== Proteins in laser-microdissected hippocampal amyloid plaques of APPPS1-21 mice given control IgG ==

APPPS1-21 mice overexpress human amyloid precursor protein carrying the Swedish mutation and presenilin-1 carrying L166P, and develop amyloid-beta plaques early in life. Plaques were stained with thioflavin-S in hippocampal sections and cut out by laser microdissection. These mice received an irrelevant control IgG antibody weekly for four months, as a control for anti-amyloid antibody treatment.

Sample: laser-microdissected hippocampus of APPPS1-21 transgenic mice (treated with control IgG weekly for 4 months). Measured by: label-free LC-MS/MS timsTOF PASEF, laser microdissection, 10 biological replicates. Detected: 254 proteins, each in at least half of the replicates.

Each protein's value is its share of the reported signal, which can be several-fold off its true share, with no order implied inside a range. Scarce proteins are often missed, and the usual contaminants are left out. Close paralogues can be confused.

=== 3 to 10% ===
- Actb/Actg1, Actin, cytoplasmic 1
- Apoe, Apolipoprotein E
- Atp1a3, Sodium/potassium-transporting ATPase subunit alpha-3
- Tuba1a/Tuba3a, Tubulin alpha-1A chain
- Tubb4b, Tubulin beta-4B chain

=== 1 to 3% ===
- Atp5f1a, ATP synthase F(1) complex subunit alpha, mitochondrial
- Basp1, Brain acid soluble protein 1
- Camk2a, Calcium/calmodulin-dependent protein kinase type II subunit alpha
- Clu, Clusterin
- Dnm1, Dynamin-1
- Dpysl2, Dihydropyrimidinase-related protein 2
- Eef1a1, Elongation factor 1-alpha 1
- Gfap, Glial fibrillary acidic protein
- H2ac20/Hist2h2aa1/Hist1h2ap/…, Histone H2A type 2-C
- Hist1h2bp/H2bc12/H2bc4/…, Histone H2B type 1-P
- Mbp, Myelin basic protein
- Nsf, Vesicle-fusing ATPase
- Pkm, Pyruvate kinase PKM
- Plp1, Myelin proteolipid protein
- Slc25a4, ADP/ATP translocase 1
- Tuba4a, Tubulin alpha-4A chain
- Ywhaz, 14-3-3 protein zeta/delta

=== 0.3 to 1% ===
- Aldoa, Fructose-bisphosphate aldolase A
- Anxa5, Annexin A5
- Ap2b1, AP-2 complex subunit beta
- Atp5f1b, ATP synthase F(1) complex catalytic subunit beta, mitochondrial
- Atp6v1e1, V-type proton ATPase subunit E 1
- Calm3/Calm2/Calm1, Calmodulin-3
- Cap1, Adenylyl cyclase-associated protein 1
- Cnp, 2',3'-cyclic-nucleotide 3'-phosphodiesterase
- Cntn1, Contactin-1
- Crmp1, Dihydropyrimidinase-related protein 1
- Gap43, Neuromodulin
- Gapdh, Glyceraldehyde-3-phosphate dehydrogenase
- Glul, Glutamine synthetase
- Got1, Aspartate aminotransferase, cytoplasmic
- Got2, Aspartate aminotransferase, mitochondrial
- Gpi, Glucose-6-phosphate isomerase
- H3-3a/H3c2/H3c1/…, Histone H3.3
- H4c1, Histone H4
- Hk1, Hexokinase-1
- Hspa8, Heat shock cognate 71 kDa protein
- Hspe1, 10 kDa heat shock protein, mitochondrial
- Ina, Alpha-internexin
- Ldha, L-lactate dehydrogenase A chain
- Mdh2, Malate dehydrogenase, mitochondrial
- Mtco2, Cytochrome c oxidase subunit 2
- Nefl, Neurofilament light polypeptide
- Nefm, Neurofilament medium polypeptide
- Ppia, Peptidyl-prolyl cis-trans isomerase A
- Prdx1, Peroxiredoxin-1
- Prdx5, Peroxiredoxin-5, mitochondrial
- Sptan1, Spectrin alpha chain, non-erythrocytic 1
- Sptbn1, Spectrin beta chain, non-erythrocytic 1
- Syn1, Synapsin-1
- Syp, Synaptophysin
- Tubb3, Tubulin beta-3 chain
- Uba52/Rps27a/Ubb/…, Ubiquitin-ribosomal protein eL40 fusion protein
- Vdac2, Non-selective voltage-gated ion channel VDAC2
- Vdac3, Non-selective voltage-gated ion channel VDAC3
- Vtn, Vitronectin
- Ywhag, 14-3-3 protein gamma
- Ywhah, 14-3-3 protein eta

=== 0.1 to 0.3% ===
- Acat1, Acetyl-CoA acetyltransferase, mitochondrial
- Actr1a, Alpha-centractin
- Actr3, Actin-related protein 3
- Aldoc, Fructose-bisphosphate aldolase C
- Amph, Amphiphysin
- Aqp4, Aquaporin-4
- Atp1b1, Sodium/potassium-transporting ATPase subunit beta-1
- Atp5mf, ATP synthase F(0) complex subunit f, mitochondrial
- Atp6v1a, V-type proton ATPase catalytic subunit A
- Atp6v1b2, V-type proton ATPase subunit B, brain isoform
- Atp6v1g2, V-type proton ATPase subunit G 2
- Cadm2, Cell adhesion molecule 2
- Cap2, Adenylyl cyclase-associated protein 2
- Cfl1, Cofilin-1
- Clta, Clathrin light chain A
- Cltc, Clathrin heavy chain 1
- Cotl1, Coactosin-like protein
- Cox4i1, Cytochrome c oxidase subunit 4 isoform 1, mitochondrial
- Cpne6, Copine-6
- Crym, Ketimine reductase mu-crystallin
- Cs, Citrate synthase, mitochondrial
- Ctsd, Cathepsin D
- Dlat, Dihydrolipoyllysine-residue acetyltransferase component of pyruvate dehydrogenase complex, mitochondrial
- Dync1h1, Cytoplasmic dynein 1 heavy chain 1
- Eef2, Elongation factor 2
- Eno1, Alpha-enolase
- Eno2, Gamma-enolase
- Gdi1, Rab GDP dissociation inhibitor alpha
- Glud1, Glutamate dehydrogenase 1, mitochondrial
- Gnao1, Guanine nucleotide-binding protein G(o) subunit alpha
- Gnb1, Guanine nucleotide-binding protein G(I)/G(S)/G(T) subunit beta-1
- H1-2/H1-3, Histone H1.2
- Hnrnpa2b1, Heterogeneous nuclear ribonucleoproteins A2/B1
- Hsp90ab1, Heat shock protein HSP 90-beta
- Hspa12a, Heat shock 70 kDa protein 12A
- Idh3a, Isocitrate dehydrogenase [NAD] subunit alpha, mitochondrial
- Ldhb, L-lactate dehydrogenase B chain
- Mapk1, Mitogen-activated protein kinase 1
- Mdh1, Malate dehydrogenase, cytoplasmic
- Myl6, Myosin light polypeptide 6
- Ncam1, Neural cell adhesion molecule 1
- Ncan, Neurocan core protein
- Ncdn, Neurochondrin
- Nme1, Nucleoside diphosphate kinase A
- Ppp3ca/Ppp3cb, Protein phosphatase 3 catalytic subunit alpha
- Prdx2, Peroxiredoxin-2
- Prdx6, Peroxiredoxin-6
- Pura, Transcriptional activator protein Pur-alpha
- Pygb, Glycogen phosphorylase, brain form
- Rab1a/Rab1b, Ras-related protein Rab-1A
- Slc1a2, Excitatory amino acid transporter 2
- Slc25a5, ADP/ATP translocase 2
- Sod1, Superoxide dismutase [Cu-Zn]
- Stx1b, Syntaxin-1B
- Sv2a, Synaptic vesicle glycoprotein 2A
- Syn2, Synapsin-2
- Syt1, Synaptotagmin-1
- Tubb4a, Tubulin beta-4A chain
- Uchl1, Ubiquitin carboxyl-terminal hydrolase isozyme L1
- Uqcrc1, Cytochrome b-c1 complex subunit 1, mitochondrial
- Uqcrfs1, Cytochrome b-c1 complex subunit Rieske, mitochondrial
- Vcp, Transitional endoplasmic reticulum ATPase
- Vim, Vimentin

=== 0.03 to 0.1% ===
- Abi1, Abl interactor 1
- Add1, Alpha-adducin
- Anxa6, Annexin A6
- Ap2s1, AP-2 complex subunit sigma
- Arfgap1, ADP-ribosylation factor GTPase-activating protein 1
- Atp1a1, Sodium/potassium-transporting ATPase subunit alpha-1
- Atp5pf, ATP synthase peripheral stalk subunit F6, mitochondrial
- Atp6v0d1, V-type proton ATPase subunit d 1
- Atp6v1c1, V-type proton ATPase subunit C 1
- Atp6v1h, V-type proton ATPase subunit H
- Bsn, Protein bassoon
- Cadps, Calcium-dependent secretion activator 1
- Ckmt1, Creatine kinase U-type, mitochondrial
- Cox5a, Cytochrome c oxidase subunit 5A, mitochondrial
- Ddah1, N(G),N(G)-dimethylarginine dimethylaminohydrolase 1
- Dlg2, Disks large homolog 2
- Dnm1l, Dynamin-1-like protein
- Eef1a2, Elongation factor 1-alpha 2
- Fabp3, Fatty acid-binding protein, heart
- Gda, Guanine deaminase
- Gnai2/Gnai1/Gnai3, Guanine nucleotide-binding protein G(i) subunit alpha-2
- Gnas, Guanine nucleotide-binding protein G(s) subunit alpha isoforms short
- Gstm1/Gstm7/Gstm2, Glutathione S-transferase Mu 1
- Hsp90aa1, Heat shock protein HSP 90-alpha
- Hsp90b1, Endoplasmin
- Hspa4, Heat shock 70 kDa protein 4
- Hspa5, Endoplasmic reticulum chaperone BiP
- Hsph1, Heat shock protein 105 kDa
- Mag, Myelin-associated glycoprotein
- Map1a, Microtubule-associated protein 1A
- Map1b, Microtubule-associated protein 1B
- Map2, Microtubule-associated protein 2
- Map2k1/Map2k2, Dual specificity mitogen-activated protein kinase kinase 1
- Map6, Microtubule-associated protein 6
- Napg, Gamma-soluble NSF attachment protein
- Ndrg2, Protein NDRG2
- Ndufa10, NADH dehydrogenase [ubiquinone] 1 alpha subcomplex subunit 10, mitochondrial
- Ndufa4, Cytochrome c oxidase subunit NDUFA4
- Ndufs2, NADH dehydrogenase [ubiquinone] iron-sulfur protein 2, mitochondrial
- Ndufv1, NADH dehydrogenase [ubiquinone] flavoprotein 1, mitochondrial
- Nfasc, Neurofascin
- Nrxn1, Neurexin-1
- Oxct1, Succinyl-CoA:3-ketoacid coenzyme A transferase 1, mitochondrial
- Pacsin1, Protein kinase C and casein kinase substrate in neurons protein 1
- Pgk1, Phosphoglycerate kinase 1
- Rph3a, Rabphilin-3A
- Septin8, Septin-8
- Sh3gl2, Endophilin-A1
- Sh3glb2, Endophilin-B2
- Slc1a3, Excitatory amino acid transporter 1
- Snap91, Clathrin coat assembly protein AP180
- Snca, Alpha-synuclein
- Stmn2/Stmn1, Stathmin-2
- Synj1, Synaptojanin-1
- Tcp1, T-complex protein 1 subunit alpha
- Tkt, Transketolase
- Tnr, Tenascin-R
- Uba1, Ubiquitin-like modifier-activating enzyme 1
- Usp5, Ubiquitin carboxyl-terminal hydrolase 5
- Vamp2, Vesicle-associated membrane protein 2

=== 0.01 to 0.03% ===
- Aldh5a1, Succinate-semialdehyde dehydrogenase, mitochondrial
- Ap2a1, AP-2 complex subunit alpha-1
- Ap2a2, AP-2 complex subunit alpha-2
- Arpc1a, Actin-related protein 2/3 complex subunit 1A
- Arpc2, Actin-related protein 2/3 complex subunit 2
- Atp2a2, Sarcoplasmic/endoplasmic reticulum calcium ATPase 2
- Atp2b1/Atp2b4, Plasma membrane calcium-transporting ATPase 1
- Atp2b2, Plasma membrane calcium-transporting ATPase 2
- Atp5f1c, ATP synthase F(1) complex subunit gamma, mitochondrial
- Atp5pd, ATP synthase peripheral stalk subunit d, mitochondrial
- Atp6v0a1, V-type proton ATPase 116 kDa subunit a 1
- Bin1, Myc box-dependent-interacting protein 1
- Calr, Calreticulin
- Capzb, F-actin-capping protein subunit beta
- Cct5, T-complex protein 1 subunit epsilon
- Cct8, T-complex protein 1 subunit theta
- Coro1a, Coronin-1A
- Dlg4, Disks large homolog 4
- Dsp, Desmoplakin
- Epb41l1, Band 4.1-like protein 1
- Etfb, Electron transfer flavoprotein subunit beta
- Fasn, Fatty acid synthase
- Gdi2, Rab GDP dissociation inhibitor beta
- Gnb2, Guanine nucleotide-binding protein G(I)/G(S)/G(T) subunit beta-2
- H2ac21/H2ax, Histone H2A type 2-B
- Hapln1, Hyaluronan and proteoglycan link protein 1
- Klc2/Klc4, Kinesin light chain 2
- Lcp1, Plastin-2
- Mapt, Microtubule-associated protein tau
- Ndufb10, NADH dehydrogenase [ubiquinone] 1 beta subcomplex subunit 10
- Ndufb3, NADH dehydrogenase [ubiquinone] 1 beta subcomplex subunit 3
- Ndufs1, NADH-ubiquinone oxidoreductase 75 kDa subunit, mitochondrial
- Pebp1, Phosphatidylethanolamine-binding protein 1
- Pfkl, ATP-dependent 6-phosphofructokinase, liver type
- Pfkp, ATP-dependent 6-phosphofructokinase, platelet type
- Pgam1, Phosphoglycerate mutase 1
- Plec, Plectin
- Ppp2r1a, Serine/threonine-protein phosphatase 2A 65 kDa regulatory subunit A alpha isoform
- Prkcg, Protein kinase C gamma type
- Psat1, Phosphoserine aminotransferase
- Qdpr, Dihydropteridine reductase
- Rpl31, Large ribosomal subunit protein eL31
- Rtn3, Reticulon-3
- Rtn4, Reticulon-4
- Sar1a, Small COPII coat GTPase SAR1A
- Sdcbp, Syntenin-1
- Slc25a11, Mitochondrial 2-oxoglutarate/malate carrier protein
- Slc25a12, Electrogenic aspartate/glutamate antiporter SLC25A12, mitochondrial
- Snap25, Synaptosomal-associated protein 25
- Stxbp1, Syntaxin-binding protein 1
- Tufm, Elongation factor Tu, mitochondrial
- Ugp2, UTP--glucose-1-phosphate uridylyltransferase
- Wdr1, WD repeat-containing protein 1

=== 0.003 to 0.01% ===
- Atp1a2, Sodium/potassium-transporting ATPase subunit alpha-2
- Cacng8, Voltage-dependent calcium channel gamma-8 subunit
- Camkv, CaM kinase-like vesicle-associated protein
- Ckb, Creatine kinase B-type
- Cyfip2/Cyfip1, Cytoplasmic FMR1-interacting protein 2
- Dld, Dihydrolipoyl dehydrogenase, mitochondrial
- Ndufa6, NADH dehydrogenase [ubiquinone] 1 alpha subcomplex subunit 6
- Ndufs7, NADH dehydrogenase [ubiquinone] iron-sulfur protein 7, mitochondrial
- Rplp0, Large ribosomal subunit protein uL10
- Septin6, Septin-6
- Slc8a2, Sodium/calcium exchanger 2
- Tpi1, Triosephosphate isomerase
- Ywhae, 14-3-3 protein epsilon

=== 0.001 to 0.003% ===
- Purb, Transcriptional regulator protein Pur-beta
- Wasf1, Actin-binding protein WASF1

Apolipoprotein E ranks first, and clusterin and vitronectin are also prominent; all three are known to bind amyloid-beta and build up in plaques. Glial fibrillary acidic protein is high, consistent with reactive astrocytes around plaques. The microdissected area also contains neighbouring neuropil, which accounts for the abundant tubulins, synaptic proteins and myelin proteins.